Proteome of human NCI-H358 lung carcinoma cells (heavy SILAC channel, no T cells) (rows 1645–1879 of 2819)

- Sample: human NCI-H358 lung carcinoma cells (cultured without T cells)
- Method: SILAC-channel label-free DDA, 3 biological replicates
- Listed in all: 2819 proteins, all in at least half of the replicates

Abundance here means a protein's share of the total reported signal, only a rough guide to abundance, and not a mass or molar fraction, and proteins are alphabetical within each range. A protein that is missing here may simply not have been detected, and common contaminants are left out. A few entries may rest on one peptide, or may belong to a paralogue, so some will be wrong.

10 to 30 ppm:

| Gene name | Description |
| --- | --- |
| ABHD14B | Putative protein-lysine deacylase ABHD14B |
| ABLIM1 | Actin-binding LIM protein 1 |
| ABRACL | Costars family protein ABRACL |
| ACBD5 | Acyl-CoA-binding domain-containing protein 5 |
| ACOX1 | Peroxisomal acyl-coenzyme A oxidase 1 |
| ACP1 | Low molecular weight phosphotyrosine protein phosphatase |
| ACSF2 | Medium-chain acyl-CoA ligase ACSF2, mitochondrial |
| ADRM1 | Proteasomal ubiquitin receptor ADRM1 |
| ADSL | Adenylosuccinate lyase |
| AGFG1 | Arf-GAP domain and FG repeat-containing protein 1 |
| AIMP2 | Aminoacyl tRNA synthase complex-interacting multifunctional protein 2 |
| AIP | AH receptor-interacting protein |
| AKAP8 | A-kinase anchor protein 8 |
| AKR1A1 | Aldo-keto reductase family 1 member A1 |
| ALDH5A1 | Succinate-semialdehyde dehydrogenase, mitochondrial |
| AP1G1 | AP-1 complex subunit gamma-1 |
| AP1M2 | AP-1 complex subunit mu-2 |
| ARF5 | ADP-ribosylation factor 5 |
| ARF6 | ADP-ribosylation factor 6 |
| ARHGAP1 | Rho GTPase-activating protein 1 |
| ARID1A | AT-rich interactive domain-containing protein 1A |
| ARPC1B | Actin-related protein 2/3 complex subunit 1B |
| ATL2 | Atlastin-2 |
| ATP6V1A | V-type proton ATPase catalytic subunit A |
| ATP6V1F | V-type proton ATPase subunit F |
| BAX | Apoptosis regulator BAX |
| BCAT2 | Branched-chain-amino-acid aminotransferase, mitochondrial |
| BCKDHA | 2-oxoisovalerate dehydrogenase subunit alpha, mitochondrial |
| BRK1 | Protein BRICK1 |
| C9orf78 | Splicing factor C9orf78 |
| CAPN1 | Calpain-1 catalytic subunit |
| CARHSP1 | Calcium-regulated heat-stable protein 1 |
| CAV2 | Caveolin-2 |
| CBFB | Core-binding factor subunit beta |
| CCDC124 | Coiled-coil domain-containing protein 124 |
| CD99 | CD99 antigen |
| CDA | Cytidine deaminase |
| CDKN2AIPNL | CDKN2AIP N-terminal-like protein |
| CFDP1 | Craniofacial development protein 1 |
| CLIP1 | CAP-Gly domain-containing linker protein 1 |
| CLPP | ATP-dependent Clp protease proteolytic subunit, mitochondrial |
| CNPY3 | Protein canopy homolog 3 |
| COA3 | Cytochrome c oxidase assembly factor 3 homolog, mitochondrial |
| COPS5 | COP9 signalosome complex subunit 5 |
| CORO1A | Coronin-1A |
| CPNE1 | Copine-1 |
| CPSF1 | Cleavage and polyadenylation specificity factor subunit 1 |
| CPSF3 | Cleavage and polyadenylation specificity factor subunit 3 |
| CRAT | Carnitine O-acetyltransferase |
| CRELD2 | Protein disulfide isomerase CRELD2 |
| CSNK1A1 | Casein kinase I isoform alpha |
| CSNK2A1/CSNK2A3 | Casein kinase II subunit alpha |
| CTNNBL1 | Beta-catenin-like protein 1 |
| CUTA | Protein CutA |
| DAP3 | Small ribosomal subunit protein mS29 |
| DARS2 | Aspartate--tRNA ligase, mitochondrial |
| DBNL | Drebrin-like protein |
| DDX19B | ATP-dependent RNA helicase DDX19B |
| DDX23 | Probable ATP-dependent RNA helicase DDX23 |
| DDX47 | Probable ATP-dependent RNA helicase DDX47 |
| DHRS7 | Dehydrogenase/reductase SDR family member 7 |
| DIS3 | Exosome complex exonuclease RRP44 |
| DNAJA3 | DnaJ homolog subfamily A member 3, mitochondrial |
| DNASE2 | Deoxyribonuclease-2-alpha |
| DPM1 | Dolichol-phosphate mannosyltransferase subunit 1 |
| EBNA1BP2 | Probable rRNA-processing protein EBP2 |
| ECPAS | Proteasome adapter and scaffold protein ECM29 |
| EEF1E1 | Eukaryotic translation elongation factor 1 epsilon-1 |
| EIF3M | Eukaryotic translation initiation factor 3 subunit M |
| EIF4A2 | Eukaryotic initiation factor 4A-II |
| EIF4G2 | Eukaryotic translation initiation factor 4 gamma 2 |
| EMC8 | ER membrane protein complex subunit 8 |
| ENY2 | Transcription and mRNA export factor ENY2 |
| EPS8L2 | Epidermal growth factor receptor kinase substrate 8-like protein 2 |
| ERLEC1 | Endoplasmic reticulum lectin 1 |
| ETHE1 | Persulfide dioxygenase ETHE1, mitochondrial |
| EXOSC4 | Exosome complex component RRP41 |
| FDX1 | Adrenodoxin, mitochondrial |
| FLOT2 | Flotillin-2 |
| FMR1NB | FMR1 neighbor protein |
| GALNT6 | Polypeptide N-acetylgalactosaminyltransferase 6 |
| GATC | Glutamyl-tRNA(Gln) amidotransferase subunit C, mitochondrial |
| GDAP1 | Ganglioside-induced differentiation-associated protein 1 |
| GDI1 | Rab GDP dissociation inhibitor alpha |
| GFUS | GDP-L-fucose synthase |
| GGCT | Gamma-glutamylcyclotransferase |
| GMFG | Glia maturation factor gamma |
| GNG5 | Guanine nucleotide-binding protein G(I)/G(S)/G(O) subunit gamma-5 |
| GOT1 | Aspartate aminotransferase, cytoplasmic |
| GPRC5A | Retinoic acid-induced protein 3 |
| GTPBP4 | GTP-binding protein 4 |
| HACD3 | Very-long-chain (3R)-3-hydroxyacyl-CoA dehydratase 3 |
| HCCS | Holocytochrome c-type synthase |
| HDAC2 | Histone deacetylase 2 |
| HEBP2 | Heme-binding protein 2 |
| HOOK1 | Protein Hook homolog 1 |
| HPDL | 4-hydroxyphenylpyruvate dioxygenase-like protein |
| HPGD | 15-hydroxyprostaglandin dehydrogenase [NAD(+)] |
| HTATSF1 | 17S U2 SnRNP complex component HTATSF1 |
| HYPK | Huntingtin-interacting protein K |
| IGF2BP2 | Insulin-like growth factor 2 mRNA-binding protein 2 |
| IQSEC2 | IQ motif and SEC7 domain-containing protein 2 |
| ISCA2 | Iron-sulfur cluster assembly 2 homolog, mitochondrial |
| KLK6 | Kallikrein-6 |
| LAMB3 | Laminin subunit beta-3 |
| LARP4 | La-related protein 4 |
| LEMD3 | Inner nuclear membrane protein Man1 |
| LEO1 | RNA polymerase-associated protein LEO1 |
| LPCAT2 | Lysophosphatidylcholine acyltransferase 2 |
| LSM7 | U6 snRNA-associated Sm-like protein LSm7 |
| LZIC | Protein LZIC |
| MACROD1 | ADP-ribose glycohydrolase MACROD1 |
| MBD3 | Methyl-CpG-binding domain protein 3 |
| ME2 | NAD-dependent malic enzyme, mitochondrial |
| METTL3 | N(6)-adenosine-methyltransferase catalytic subunit METTL3 |
| MIB1 | E3 ubiquitin-protein ligase MIB1 |
| MRPL13 | Large ribosomal subunit protein uL13m |
| MRPL17 | Large ribosomal subunit protein bL17m |
| MRPL3 | Large ribosomal subunit protein uL3m |
| MRPL30 | Large ribosomal subunit protein uL30m |
| MRPL38 | Large ribosomal subunit protein mL38 |
| MRPL40 | Large ribosomal subunit protein mL40 |
| MRPL41 | Large ribosomal subunit protein mL41 |
| MRPL44 | Large ribosomal subunit protein mL44 |
| MRPL54 | Large ribosomal subunit protein mL54 |
| MRPS14 | Small ribosomal subunit protein uS14m |
| MRPS28 | Small ribosomal subunit protein bS1m |
| MTX1 | Metaxin-1 |
| NAA50 | N-alpha-acetyltransferase 50 |
| NAPG | Gamma-soluble NSF attachment protein |
| NCAPH | Condensin complex subunit 2 |
| NCBP1 | Nuclear cap-binding protein subunit 1 |
| NCLN | BOS complex subunit NCLN |
| NDRG3 | Protein NDRG3 |
| NDUFA13 | NADH dehydrogenase [ubiquinone] 1 alpha subcomplex subunit 13 |
| NDUFA2 | NADH dehydrogenase [ubiquinone] 1 alpha subcomplex subunit 2 |
| NDUFAF2 | NADH dehydrogenase [ubiquinone] 1 alpha subcomplex assembly factor 2 |
| NDUFB1 | NADH dehydrogenase [ubiquinone] 1 beta subcomplex subunit 1 |
| NDUFS8 | NADH dehydrogenase [ubiquinone] iron-sulfur protein 8, mitochondrial |
| NELFCD | Negative elongation factor C/D |
| NENF | Neudesin |
| NOP2 | 28S rRNA (cytosine(4447)-C(5))-methyltransferase |
| NUDT9 | ADP-ribose pyrophosphatase, mitochondrial |
| OXCT1 | Succinyl-CoA:3-ketoacid coenzyme A transferase 1, mitochondrial |
| PAF1 | RNA polymerase II-associated factor 1 homolog |
| PAG1 | Phosphoprotein associated with glycosphingolipid-enriched microdomains 1 |
| PAIP1 | Polyadenylate-binding protein-interacting protein 1 |
| PAK1 | Serine/threonine-protein kinase PAK 1 |
| PAM16 | Mitochondrial import inner membrane translocase subunit TIM16 |
| PAWR | PRKC apoptosis WT1 regulator protein |
| PCLAF | PCNA-associated factor |
| PDCD11 | Protein RRP5 homolog |
| PDXK | Pyridoxal kinase |
| PFKP | ATP-dependent 6-phosphofructokinase, platelet type |
| PIN1 | Peptidyl-prolyl cis-trans isomerase NIMA-interacting 1 |
| PLS1 | Plastin-1 |
| POLDIP3 | Polymerase delta-interacting protein 3 |
| POLR1C | DNA-directed RNA polymerases I and III subunit RPAC1 |
| PPIE | Peptidyl-prolyl cis-trans isomerase E |
| PPP1R10 | Serine/threonine-protein phosphatase 1 regulatory subunit 10 |
| PPP6R3 | Serine/threonine-protein phosphatase 6 regulatory subunit 3 |
| PRKAR1A | cAMP-dependent protein kinase type I-alpha regulatory subunit |
| PRMT5 | Protein arginine N-methyltransferase 5 |
| PRPS1 | Ribose-phosphate pyrophosphokinase 1 |
| PSMD12 | 26S proteasome non-ATPase regulatory subunit 12 |
| PTK7 | Inactive tyrosine-protein kinase 7 |
| PURB | Transcriptional regulator protein Pur-beta |
| RAB35 | Ras-related protein Rab-35 |
| RBM12 | RNA-binding protein 12 |
| RBM15 | RNA-binding protein 15 |
| RFC2 | Replication factor C subunit 2 |
| RFC4 | Replication factor C subunit 4 |
| RNASET2 | Ribonuclease T2 |
| RPE | Ribulose-phosphate 3-epimerase |
| RPL35A | Large ribosomal subunit protein eL33 |
| RPS24 | Small ribosomal subunit protein eS24 |
| RRP1 | Ribosomal RNA processing protein 1 homolog A |
| SACM1L | Phosphatidylinositol-3-phosphatase SAC1 |
| SAFB2 | Scaffold attachment factor B2 |
| SAMM50 | Sorting and assembly machinery component 50 homolog |
| SCEL | Sciellin |
| SCIN | Scinderin |
| SDR16C5 | Epidermal retinol dehydrogenase 2 |
| SEC23B | Protein transport protein Sec23B |
| SEC24B | Protein transport protein Sec24B |
| SEC24C | Protein transport protein Sec24C |
| SEC61A1 | Protein transport protein Sec61 subunit alpha isoform 1 |
| SEL1L | Protein sel-1 homolog 1 |
| SELENBP1 | Methanethiol oxidase |
| SGSH | N-sulphoglucosamine sulphohydrolase |
| SKIC8 | Superkiller complex protein 8 |
| SLC12A2 | Solute carrier family 12 member 2 |
| SLFN5 | Schlafen family member 5 |
| SLTM | SAFB-like transcription modulator |
| SMC4 | Structural maintenance of chromosomes protein 4 |
| SMNDC1 | Survival of motor neuron-related-splicing factor 30 |
| SMU1 | WD40 repeat-containing protein SMU1 |
| SNRNP40 | U5 small nuclear ribonucleoprotein 40 kDa protein |
| SP3 | Transcription factor Sp3 |
| SPCS3 | Signal peptidase complex subunit 3 |
| SRP54 | Signal recognition particle subunit SRP54 |
| SRSF11 | Serine/arginine-rich splicing factor 11 |
| SSU72 | RNA polymerase II subunit A C-terminal domain phosphatase SSU72 |
| ST14 | Suppressor of tumorigenicity 14 protein |
| STRN4 | Striatin-4 |
| SUGT1 | Protein SGT1 homolog |
| SUMF2 | Inactive C-alpha-formylglycine-generating enzyme 2 |
| SYNGR2 | Synaptogyrin-2 |
| TARS1 | Threonine--tRNA ligase 1, cytoplasmic |
| TBC1D5 | TBC1 domain family member 5 |
| TBL3 | Transducin beta-like protein 3 |
| TDRKH | Tudor and KH domain-containing protein |
| TM9SF2 | Transmembrane 9 superfamily member 2 |
| TMED5 | Transmembrane emp24 domain-containing protein 5 |
| TOMM34 | Mitochondrial import receptor subunit TOM34 |
| TOMM6 | Mitochondrial import receptor subunit TOM6 homolog |
| TRAFD1 | TRAF-type zinc finger domain-containing protein 1 |
| TRAPPC3 | Trafficking protein particle complex subunit 3 |
| TRIR | Telomerase RNA component interacting RNase |
| UBL4A | Ubiquitin-like protein 4A |
| UBQLN4 | Ubiquilin-4 |
| UFC1 | Ubiquitin-fold modifier-conjugating enzyme 1 |
| UFD1 | Ubiquitin recognition factor in ER-associated degradation protein 1 |
| UNC45A | Protein unc-45 homolog A |
| UPF1 | Regulator of nonsense transcripts 1 |
| UQCR10 | Cytochrome b-c1 complex subunit 9 |
| USP10 | Ubiquitin carboxyl-terminal hydrolase 10 |
| UTP14A | U3 small nucleolar RNA-associated protein 14 homolog A |
| VARS1 | Valine--tRNA ligase |
| VPS4B | Vacuolar protein sorting-associated protein 4B |
| WDR36 | WD repeat-containing protein 36 |
| WDR74 | WD repeat-containing protein 74 |
| ZC3H15 | Zinc finger CCCH domain-containing protein 15 |
| ZC3H18 | Zinc finger CCCH domain-containing protein 18 |
| ZC3HAV1 | Zinc finger CCCH-type antiviral protein 1 |